DDI2, DNA-damage inducible 1 homolog 2 (S. cerevisiae), Sus scrofa

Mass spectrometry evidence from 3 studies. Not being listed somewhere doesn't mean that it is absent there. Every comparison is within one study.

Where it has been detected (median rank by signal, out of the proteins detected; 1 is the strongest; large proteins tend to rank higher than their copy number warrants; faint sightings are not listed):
peripheral blood mononuclear cells: no. 980 of 2800 (1 study)
granulosa cells: no. 2200 of 4300 (1 study)
right atrium: no. 2500 of 5200 (1 study)
left ventricle: no. 2700 of 5000 (1 study)
right ventricle: no. 2700 of 5000 (1 study)
left atrium: no. 3000 of 5200 (1 study)